**GPX5 (Epididymal secretory glutathione peroxidase) in Sus scrofa [O18994]**

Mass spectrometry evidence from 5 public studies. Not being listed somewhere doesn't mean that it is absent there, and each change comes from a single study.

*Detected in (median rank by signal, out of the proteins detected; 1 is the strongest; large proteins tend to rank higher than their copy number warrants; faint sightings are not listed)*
sperm — rank 590 of 1500 (2 studies, 480 to 700)
heart left ventricle — rank 1600 of 3500 (1 study)

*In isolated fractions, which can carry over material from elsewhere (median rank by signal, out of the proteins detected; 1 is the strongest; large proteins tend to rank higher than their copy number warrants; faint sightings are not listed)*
seminal plasma, extracellular vesicles — rank 320 of 1500 (2 studies, 300 to 330)